Title: GFM2 Ribosome-releasing factor 2, mitochondrial, Gallus gallus

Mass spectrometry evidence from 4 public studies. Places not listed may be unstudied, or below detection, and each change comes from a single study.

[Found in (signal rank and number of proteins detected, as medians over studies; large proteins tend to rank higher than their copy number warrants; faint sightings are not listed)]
- DT40 cells — rank 3600 of 6100 (1 study)
- liver — rank 3400 of 5300 (1 study)
- chondrogenic micromass culture — rank 4000 of 5900 (1 study)
- brain — rank 4300 of 6300 (1 study)